Adenylyl cyclase-associated protein (Cap1), Cavia porcellus [H0V674]

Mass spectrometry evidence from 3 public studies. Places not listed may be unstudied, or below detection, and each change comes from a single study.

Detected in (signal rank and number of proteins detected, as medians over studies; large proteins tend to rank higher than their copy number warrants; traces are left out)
- choroid | rank 200 of 6700 (1 study)
- sclera | rank 220 of 6100 (1 study)
- retina | rank 500 of 6600 (1 study)
- cochlea | rank 290 of 1300 (1 study)

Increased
- aortic constriction plus isoproterenol heart failure vs sham control [left ventricle free wall of guinea pig hearts]: 1.5× (n=4)